Protocadherin gamma-B3 (PCDHGB3), Homo sapiens [Q9Y5G1]

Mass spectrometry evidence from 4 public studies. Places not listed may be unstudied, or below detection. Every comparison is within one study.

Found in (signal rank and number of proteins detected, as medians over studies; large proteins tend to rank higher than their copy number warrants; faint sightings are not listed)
- A673 cells — no. 2500 of 6300 (1 study)

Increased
- RSL3 vs vehicle (DMSO), in human HT-1080 fibrosarcoma cells: 1.7× (n=3)

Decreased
- replicative senescent vs proliferative, both ATP-supplemented, in NP-40-insoluble fraction of human IMR90 lung fibroblasts: quantified only in Proliferative ATP (n=4)
- iPSC 201B7 vs parental dermal fibroblasts, in human induced pluripotent stem cells 201B7 vs human dermal fibroblasts HDF1388 in culture: quantified only in Fibroblasts (n=3)